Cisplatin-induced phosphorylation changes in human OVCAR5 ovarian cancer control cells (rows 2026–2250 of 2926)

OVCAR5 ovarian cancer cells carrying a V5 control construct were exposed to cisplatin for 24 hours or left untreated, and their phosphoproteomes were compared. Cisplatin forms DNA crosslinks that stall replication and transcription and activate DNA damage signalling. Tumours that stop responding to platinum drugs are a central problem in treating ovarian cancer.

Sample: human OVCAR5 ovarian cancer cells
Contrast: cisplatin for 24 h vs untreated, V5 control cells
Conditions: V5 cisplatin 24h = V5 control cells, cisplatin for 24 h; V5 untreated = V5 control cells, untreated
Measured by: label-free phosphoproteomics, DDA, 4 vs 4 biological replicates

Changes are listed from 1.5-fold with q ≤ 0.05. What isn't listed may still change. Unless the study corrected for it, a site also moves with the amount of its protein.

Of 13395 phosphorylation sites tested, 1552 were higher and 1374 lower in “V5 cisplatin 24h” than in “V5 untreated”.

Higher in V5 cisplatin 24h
gene,site,accession,description,fold change,replicates agreeing
ZNF217,S441,O75362,Zinc finger protein 217,2.2-fold,4/4
SMARCC1,S310,Q92922,SWI/SNF complex subunit SMARCC1,2.2-fold,4/4
HMBS,S15,P08397,Porphobilinogen deaminase,2.2-fold,4/4
NIPBL,S284,Q6KC79,Nipped-B-like protein,2.2-fold,4/4
NOL8,T888,Q76FK4,Nucleolar protein 8,2.2-fold,4/4
NDRG2,S338,Q9UN36,Protein NDRG2,2.2-fold,4/4
RUNDC1,S75,Q96C34,RUN domain-containing protein 1,2.2-fold,4/4
PLXNA1,S1632,Q9UIW2,Plexin-A1,2.2-fold,3/3
FGFR3,S444 and/or S445,P22607,Fibroblast growth factor receptor 3,2.2-fold,4/4
C2CD5,S659,Q86YS7,C2 domain-containing protein 5,2.2-fold,4/4
PSMD1,S315,Q99460,26S proteasome non-ATPase regulatory subunit 1,2.2-fold,4/4
MAP4K4,S602,O95819,Mitogen-activated protein kinase kinase kinase kinase 4,2.2-fold,4/4
PPIG,T358,Q13427,Peptidyl-prolyl cis-trans isomerase G,2.2-fold,4/4
INPP5D,S960,Q92835,"Phosphatidylinositol 3,4,5-trisphosphate 5-phosphatase 1",2.2-fold,4/4
RAD9A,S375,Q99638,Cell cycle checkpoint control protein RAD9A,2.2-fold,3/3
TCOF1,S171,Q13428,Treacle protein,2.2-fold,4/4
SRRM1,S465,Q8IYB3,Serine/arginine repetitive matrix protein 1,2.2-fold,4/4
SETD2,S2080 and/or S2082,Q9BYW2,Histone-lysine N-methyltransferase SETD2,2.2-fold,3/3
RELL1,S157,Q8IUW5,RELT-like protein 1,2.2-fold,4/4
RELL1,S161,Q8IUW5,RELT-like protein 1,2.2-fold,4/4
CDK12,S276,Q9NYV4,Cyclin-dependent kinase 12,2.2-fold,4/4
PPIG,S413,Q13427,Peptidyl-prolyl cis-trans isomerase G,2.2-fold,4/4
MED1,S588,Q15648,Mediator of RNA polymerase II transcription subunit 1,2.2-fold,3/3
CBX8,S265,Q9HC52,Chromobox protein homolog 8,2.2-fold,4/4
R3HDM1,S282,Q15032,R3H domain-containing protein 1,2.2-fold,4/4
DCP1A,T531,Q9NPI6,mRNA-decapping enzyme 1A,2.2-fold,4/4
SRRM2,S2449,Q9UQ35,Serine/arginine repetitive matrix protein 2,2.2-fold,3/3
GMIP,S243,Q9P107,GEM-interacting protein,2.2-fold,2/2
GPATCH8,S1009,Q9UKJ3,G patch domain-containing protein 8,2.2-fold,4/4
MTDH,S426,Q86UE4,Protein LYRIC,2.2-fold,4/4
SRRM2,S1443,Q9UQ35,Serine/arginine repetitive matrix protein 2,2.2-fold,4/4
SF3B1,T328,O75533,Splicing factor 3B subunit 1,2.2-fold,4/4
MPRIP,S289,Q6WCQ1,Myosin phosphatase Rho-interacting protein,2.2-fold,4/4
TP53BP1,S1673,Q12888,TP53-binding protein 1,2.2-fold,3/3
EP300,S2309,Q09472,Histone acetyltransferase p300,2.2-fold,4/4
RELCH,S180 and/or T183 and/or S186,Q9P260,RAB11-binding protein RELCH,2.2-fold,4/4
EML4,S134,Q9HC35,Echinoderm microtubule-associated protein-like 4,2.2-fold,4/4
RAD23B,T155,P54727,UV excision repair protein RAD23 homolog B,2.2-fold,4/4
SRRM2,S1233,Q9UQ35,Serine/arginine repetitive matrix protein 2,2.2-fold,4/4
SENP3,S169,Q9H4L4,Sentrin-specific protease 3,2.2-fold,4/4
HDAC2,S394,Q92769,Histone deacetylase 2,2.2-fold,4/4
HEXIM2,S81,Q96MH2,Protein HEXIM2,2.2-fold,4/4
PRKAR2A,S99,P13861,cAMP-dependent protein kinase type II-alpha regulatory subunit,2.2-fold,4/4
AFDN,T1330,P55196,Afadin,2.2-fold,4/4
FNBP4,S427,Q8N3X1,Formin-binding protein 4,2.2-fold,3/3
CLASP1,T711,Q7Z460,CLIP-associating protein 1,2.2-fold,3/3
JCAD,S755,Q9P266,Junctional cadherin 5-associated protein,2.2-fold,4/4
INF2,S1237,Q27J81,Inverted formin-2,2.1-fold,4/4
SRRM1,S695,Q8IYB3,Serine/arginine repetitive matrix protein 1,2.1-fold,2/2
GGA3,S572,Q9NZ52,ADP-ribosylation factor-binding protein GGA3,2.1-fold,4/4
SMARCC2,S306,Q8TAQ2,SWI/SNF complex subunit SMARCC2,2.1-fold,4/4
SPRY3,S274,O43610,Protein sprouty homolog 3,2.1-fold,4/4
HIRIP3,S370,Q9BW71,HIRA-interacting protein 3,2.1-fold,4/4
DHX16,S106,O60231,Pre-mRNA-splicing factor ATP-dependent RNA helicase DHX16,2.1-fold,4/4
EDAR,S286,Q9UNE0,Tumor necrosis factor receptor superfamily member EDAR,2.1-fold,4/4
MICALL1,S484,Q8N3F8,MICAL-like protein 1,2.1-fold,4/4
TJP1,S933,Q07157,Tight junction protein 1,2.1-fold,4/4
WAPL,S226,Q7Z5K2,Wings apart-like protein homolog,2.1-fold,4/4
URI1,S442,O94763,Unconventional prefoldin RPB5 interactor 1,2.1-fold,4/4
ITPRID2,S1060,P28290,Protein ITPRID2,2.1-fold,4/4
HIVEP1,S1036,P15822,Zinc finger protein 40,2.1-fold,4/4
PRKCI,S8,P41743,Protein kinase C iota type,2.1-fold,4/4
PARVA,S4,Q9NVD7,Alpha-parvin,2.1-fold,4/4
SRSF10,S131,O75494,Serine/arginine-rich splicing factor 10,2.1-fold,4/4
TANC2,S1442,Q9HCD6,Protein TANC2,2.1-fold,3/3
TRIM24,S771,O15164,Transcription intermediary factor 1-alpha,2.1-fold,4/4
ZC3H18,S532,Q86VM9,Zinc finger CCCH domain-containing protein 18,2.1-fold,4/4
NUP214,T437,P35658,Nuclear pore complex protein Nup214,2.1-fold,4/4
SCRIB,S1604,Q14160,Protein scribble homolog,2.1-fold,4/4
NUP153,S182,P49790,Nuclear pore complex protein Nup153,2.1-fold,4/4
MKI67,T1869,P46013,Proliferation marker protein Ki-67,2.1-fold,4/4
PDLIM5,S313,Q96HC4,PDZ and LIM domain protein 5,2.1-fold,4/4
TOPBP1,S864,Q92547,DNA topoisomerase 2-binding protein 1,2.1-fold,4/4
RPS6KA3,S375,P51812,Ribosomal protein S6 kinase alpha-3,2.1-fold,3/3
FOXK1,S445,P85037,Forkhead box protein K1,2.1-fold,4/4
EHMT2,S412,Q96KQ7,Histone-lysine N-methyltransferase EHMT2,2.1-fold,3/3
PPFIA1,S744,Q13136,Liprin-alpha-1,2.1-fold,3/3
RAPGEF2,S44,H0Y8T6,,2.1-fold,4/4
SPTBN1,S2169,Q01082,"Spectrin beta chain, non-erythrocytic 1",2.1-fold,4/4
CDC27,S339,P30260,Cell division cycle protein 27 homolog,2.1-fold,3/3
MYO9B,S1267,Q13459,Unconventional myosin-IXb,2.1-fold,4/4
BLTP3A,S1103,Q6BDS2,Bridge-like lipid transfer protein family member 3A,2.1-fold,4/4
GRAMD1A,T277 and/or S281,Q96CP6,Protein Aster-A,2.1-fold,4/4
PPP1R3D,S78,O95685,Protein phosphatase 1 regulatory subunit 3D,2.1-fold,3/3
RBM15,S292,Q96T37,RNA-binding protein 15,2.1-fold,4/4
CHD4,T1553,Q14839,Chromodomain-helicase-DNA-binding protein 4,2.1-fold,4/4
TANC1,S67,Q9C0D5,Protein TANC1,2.1-fold,3/3
LRATD2,T289,Q96KN1,Protein LRATD2,2.1-fold,4/4
MID1,S92,O15344,E3 ubiquitin-protein ligase Midline-1,2.1-fold,4/4
ATF2,T69,P15336,Cyclic AMP-dependent transcription factor ATF-2,2.1-fold,4/4
KAT7,S102,O95251,Histone acetyltransferase KAT7,2.1-fold,4/4
PCDH1,S973,Q08174,Protocadherin-1,2.1-fold,4/4
KIF18A,S695,Q8NI77,Kinesin-like protein KIF18A,2.1-fold,4/4
TNKS1BP1,S1385,Q9C0C2,182 kDa tankyrase-1-binding protein,2.1-fold,4/4
ZC3H13,S372,Q5T200,Zinc finger CCCH domain-containing protein 13,2.1-fold,4/4
SRRM1,S874,Q8IYB3,Serine/arginine repetitive matrix protein 1,2.1-fold,4/4
CRY1,S568,Q16526,Cryptochrome-1,2.1-fold,4/4
BRWD1,S1904 and/or S1905 and/or S1907,Q9NSI6,Bromodomain and WD repeat-containing protein 1,2.1-fold,4/4
ARFGEF2,S218,Q9Y6D5,Brefeldin A-inhibited guanine nucleotide-exchange protein 2,2.1-fold,4/4
SH3BP1,S175,Q9Y3L3,SH3 domain-binding protein 1,2.1-fold,4/4
CADPS2,S56 and/or S58,Q86UW7,Calcium-dependent secretion activator 2,2.1-fold,4/4
IWS1,S250,Q96ST2,Protein IWS1 homolog,2.1-fold,4/4
NCAPD3,S531,P42695,Condensin-2 complex subunit D3,2.1-fold,4/4
CASC3,S117,O15234,Protein CASC3,2.1-fold,4/4
EPN1,S435,Q9Y6I3,Epsin-1,2.1-fold,4/4
TICRR,S1430 and/or S1433,Q7Z2Z1,Treslin,2.1-fold,4/4
DHX16,S103,O60231,Pre-mRNA-splicing factor ATP-dependent RNA helicase DHX16,2.1-fold,4/4
ZNF800,S422,Q2TB10,Zinc finger protein 800,2.1-fold,4/4
SSBP3,S347,Q9BWW4,Single-stranded DNA-binding protein 3,2.1-fold,4/4
CLASP2,S525,O75122,CLIP-associating protein 2,2.1-fold,4/4
NHSL3,T531,Q9P206,NHS-like protein 3,2.1-fold,4/4
ERRFI1,S276,Q9UJM3,ERBB receptor feedback inhibitor 1,2.1-fold,3/3

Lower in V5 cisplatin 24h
gene name,site,protein id,description,fold change,replicates agreeing
ANKS1A,S663,Q92625,Ankyrin repeat and SAM domain-containing protein 1A,1.9-fold,4/4
ARMC1,S246,Q9NVT9,Armadillo repeat-containing protein 1,1.9-fold,3/3
SEMA4B,S793,Q9NPR2,Semaphorin-4B,1.9-fold,3/3
HSPBP1,S356,Q9NZL4,Hsp70-binding protein 1,1.9-fold,4/4
SIPA1,S817,Q96FS4,Signal-induced proliferation-associated protein 1,1.9-fold,3/3
STK10,T14,O94804,Serine/threonine-protein kinase 10,1.9-fold,4/4
UIMC1,S29,Q96RL1,BRCA1-A complex subunit RAP80,1.9-fold,4/4
GPN1,S314,Q9HCN4,GPN-loop GTPase 1,1.9-fold,4/4
NOP2,S732,P46087,28S rRNA (cytosine(4447)-C(5))-methyltransferase,1.9-fold,4/4
CAV1,S37,Q03135,Caveolin,1.9-fold,4/4
ACIN1,S825,Q9UKV3,Apoptotic chromatin condensation inducer in the nucleus,1.9-fold,4/4
SYNRG,S1075,Q9UMZ2,Synergin gamma,1.9-fold,4/4
GFPT2,S244,O94808,Glutamine--fructose-6-phosphate aminotransferase [isomerizing] 2,1.9-fold,4/4
MAP4,S1151,P27816,Microtubule-associated protein 4,1.9-fold,4/4
CALU,S44,O43852,Calumenin,1.9-fold,4/4
HMGA1,T53,P17096,High mobility group protein HMG-I/HMG-Y,1.9-fold,3/3
RMI1,S225,Q9H9A7,RecQ-mediated genome instability protein 1,1.9-fold,4/4
TRUB1,S11,Q8WWH5,Pseudouridylate synthase TRUB1,1.9-fold,3/3
PANK2,S189,Q9BZ23,"Pantothenate kinase 2, mitochondrial",1.9-fold,4/4
CAAP1,S312,Q9H8G2,Caspase activity and apoptosis inhibitor 1,1.9-fold,4/4
UBA5,S358,Q9GZZ9,Ubiquitin-like modifier-activating enzyme 5,1.9-fold,4/4
SEC22B,S137,O75396,Vesicle-trafficking protein SEC22b,1.9-fold,4/4
PPP2R5B,S16,Q15173,Serine/threonine-protein phosphatase 2A 56 kDa regulatory subunit beta isoform,1.9-fold,3/3
ALDOA,S36,P04075,Fructose-bisphosphate aldolase A,1.9-fold,3/3
DIS3L2,S173,Q8IYB7,DIS3-like exonuclease 2,1.9-fold,4/4
RPS3A,S263,P61247,Small ribosomal subunit protein eS1,1.9-fold,4/4
NELFE,S249,P18615,Negative elongation factor E,1.9-fold,4/4
MAP4,T585,P27816,Microtubule-associated protein 4,1.9-fold,4/4
ARAP3,S1444,Q8WWN8,"Arf-GAP with Rho-GAP domain, ANK repeat and PH domain-containing protein 3",1.9-fold,4/4
SH2D3A,S123,Q9BRG2,SH2 domain-containing protein 3A,1.9-fold,4/4
HUWE1,S649,Q7Z6Z7,E3 ubiquitin-protein ligase HUWE1,1.9-fold,3/3
CPAP,S759,Q9HC77,Centrosomal P4.1-associated protein,1.9-fold,3/3
CADM4,S361,Q8NFZ8,Cell adhesion molecule 4,1.9-fold,4/4
BET1L,S9,Q9NYM9,BET1-like protein,1.9-fold,4/4
AHNAK2,S280,Q8IVF2,Protein AHNAK2,1.9-fold,4/4
KIF20A,S532,O95235,Kinesin-like protein KIF20A,1.9-fold,4/4
SLC6A6,S21,P31641,Sodium- and chloride-dependent taurine transporter,1.9-fold,4/4
PLEKHA5,S607,Q9HAU0,Pleckstrin homology domain-containing family A member 5,1.9-fold,4/4
MKI67,S1937,P46013,Proliferation marker protein Ki-67,1.9-fold,4/4
ERF,S327,P50548,ETS domain-containing transcription factor ERF,1.9-fold,4/4
NCL,S619,P19338,Nucleolin,1.9-fold,3/3
HDGF,S165,P51858,Hepatoma-derived growth factor,1.9-fold,4/4
ANKRD11,S505,Q6UB99,Ankyrin repeat domain-containing protein 11,1.8-fold,4/4
ZMYND8,S406,Q9ULU4,MYND-type zinc finger-containing chromatin reader ZMYND8,1.8-fold,4/4
SCRIB,S853,Q14160,Protein scribble homolog,1.8-fold,4/4
MACF1,S4553,H3BQK9,"Microtubule-actin cross-linking factor 1, isoforms 1/2/3/4/5",1.8-fold,4/4
AHNAK,S3411,Q09666,Neuroblast differentiation-associated protein AHNAK,1.8-fold,4/4
RPL30,S10,P62888,Large ribosomal subunit protein eL30,1.8-fold,4/4
AHNAK,S5448,Q09666,Neuroblast differentiation-associated protein AHNAK,1.8-fold,4/4
L3MBTL2,S683,Q969R5,Lethal(3)malignant brain tumor-like protein 2,1.8-fold,4/4
CCDC86,T182,Q9H6F5,Coiled-coil domain-containing protein 86,1.8-fold,3/3
GOLGA5,S116,Q8TBA6,Golgin subfamily A member 5,1.8-fold,4/4
TADA3,S298,O75528,Transcriptional adapter 3,1.8-fold,4/4
CD44,S706,P16070,CD44 antigen,1.8-fold,4/4
ARHGAP29,S1185,Q52LW3,Rho GTPase-activating protein 29,1.8-fold,4/4
TUT4,S209,Q5TAX3,Terminal uridylyltransferase 4,1.8-fold,4/4
KAT7,S216,O95251,Histone acetyltransferase KAT7,1.8-fold,4/4
HNRNPA2B1,S212,P22626,Heterogeneous nuclear ribonucleoproteins A2/B1,1.8-fold,4/4
KIF4A,S1225,O95239,Chromosome-associated kinesin KIF4A,1.8-fold,4/4
PEAR1,S953,Q5VY43,Platelet endothelial aggregation receptor 1,1.8-fold,2/2
NOP2,S812,P46087,28S rRNA (cytosine(4447)-C(5))-methyltransferase,1.8-fold,4/4
UCKL1,S16,Q9NWZ5,Uridine-cytidine kinase-like 1,1.8-fold,3/3
USP10,S365,Q14694,Ubiquitin carboxyl-terminal hydrolase 10,1.8-fold,4/4
AKAP11,T1100,Q9UKA4,A-kinase anchor protein 11,1.8-fold,4/4
PLEC,S125,Q15149,Plectin,1.8-fold,4/4
NEXN,S80,Q0ZGT2,Nexilin,1.8-fold,4/4
PRR11,S40,Q96HE9,Proline-rich protein 11,1.8-fold,4/4
CEP131,S381,Q9UPN4,Centrosomal protein of 131 kDa,1.8-fold,4/4
SLC19A1,S225,P41440,Reduced folate transporter,1.8-fold,3/3
UIMC1,S653,Q96RL1,BRCA1-A complex subunit RAP80,1.8-fold,4/4
ANKHD1,S1679,Q8IWZ3,Ankyrin repeat and KH domain-containing protein 1,1.8-fold,4/4
TAOK1,S426,Q7L7X3,Serine/threonine-protein kinase TAO1,1.8-fold,3/3
KLC4,S460,Q9NSK0,Kinesin light chain 4,1.8-fold,2/2
FAM83H,S785,Q6ZRV2,Protein FAM83H,1.8-fold,4/4
BCLAF1,S512,Q9NYF8,Bcl-2-associated transcription factor 1,1.8-fold,4/4
IFI16,S106,Q16666,Gamma-interferon-inducible protein 16,1.8-fold,4/4
MAP4,S580,P27816,Microtubule-associated protein 4,1.8-fold,3/3
AJUBA,S79,Q96IF1,LIM domain-containing protein ajuba,1.8-fold,4/4
MAP4,T582,P27816,Microtubule-associated protein 4,1.8-fold,3/3
OFD1,S669,O75665,Centriole and centriolar satellite protein OFD1,1.8-fold,4/4
BOD1L1,S3029,Q8NFC6,Biorientation of chromosomes in cell division protein 1-like 1,1.8-fold,3/3
WDR33,S1219,Q9C0J8,pre-mRNA 3' end processing protein WDR33,1.8-fold,4/4
ACLY,S481,P53396,ATP-citrate synthase,1.8-fold,4/4
ERCC6,S158,E7EV46,DNA excision repair protein ERCC-6,1.8-fold,4/4
TCOF1,S1257,Q13428,Treacle protein,1.8-fold,4/4
AHNAK,S177,Q09666,Neuroblast differentiation-associated protein AHNAK,1.8-fold,4/4
SCRIB,S1486,Q14160,Protein scribble homolog,1.8-fold,4/4
SLC4A7,T1167,Q9Y6M7,Sodium bicarbonate cotransporter 3,1.8-fold,4/4
NSUN5,S327,Q96P11,28S rRNA (cytosine-C(5))-methyltransferase,1.8-fold,4/4
AMOTL1,S809,Q8IY63,Angiomotin-like protein 1,1.8-fold,3/3
ICE1,S1854,Q9Y2F5,Little elongation complex subunit 1,1.8-fold,3/3
PDLIM1,S130,O00151,PDZ and LIM domain protein 1,1.8-fold,4/4
NOP58,S483,Q9Y2X3,Nucleolar protein 58,1.8-fold,4/4
ZNF318,S1043,Q5VUA4,Zinc finger protein 318,1.8-fold,3/3
HNRNPK,S116,P61978,Heterogeneous nuclear ribonucleoprotein K,1.8-fold,4/4
GPRIN1,S615,Q7Z2K8,G protein-regulated inducer of neurite outgrowth 1,1.8-fold,3/3
PNN,S450,Q9H307,Pinin,1.8-fold,3/3
RPTOR,S722,Q8N122,Regulatory-associated protein of mTOR,1.8-fold,4/4
HMG20A,S105,Q9NP66,High mobility group protein 20A,1.8-fold,4/4
ESS2,S292,Q96DF8,Splicing factor ESS-2 homolog,1.8-fold,4/4
MAP2K2,T394,P36507,Dual specificity mitogen-activated protein kinase kinase 2,1.8-fold,4/4
GIGYF2,S139,Q6Y7W6,GRB10-interacting GYF protein 2,1.8-fold,4/4
SRRM1,T220,Q8IYB3,Serine/arginine repetitive matrix protein 1,1.8-fold,4/4
NOLC1,S698,Q14978,Nucleolar and coiled-body phosphoprotein 1,1.8-fold,4/4
CCDC88A,S1653,Q3V6T2,Girdin,1.8-fold,4/4
WASHC2C,S728,Q9Y4E1,WASH complex subunit 2C,1.8-fold,3/3
LARP1,T526,Q6PKG0,La-related protein 1,1.8-fold,3/3
NMI,S16,Q13287,N-myc-interactor,1.8-fold,4/4
UNC13D,S150,Q70J99,Protein unc-13 homolog D,1.8-fold,4/4
ARHGEF17,S420,Q96PE2,Rho guanine nucleotide exchange factor 17,1.8-fold,4/4
TMOD3,S25,Q9NYL9,Tropomodulin-3,1.8-fold,4/4
STMN2/STMN1,S80,Q93045,Stathmin-2,1.8-fold,4/4
CLASRP,S294,Q8N2M8,CLK4-associating serine/arginine rich protein,1.8-fold,2/2